epn1 (Epsin 1) in Danio rerio

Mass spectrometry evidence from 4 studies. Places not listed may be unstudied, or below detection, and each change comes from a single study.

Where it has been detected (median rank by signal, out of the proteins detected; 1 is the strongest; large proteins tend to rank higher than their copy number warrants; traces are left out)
- ventricle [rank 960 of 5000 (1 study)]
- atrium [rank 1200 of 5300 (1 study)]
- larva [rank 3900 of 6000 (1 study)]
- larval trunk [rank 4300 of 6800 (1 study)]
- embryo [rank 5200 of 7700 (1 study)]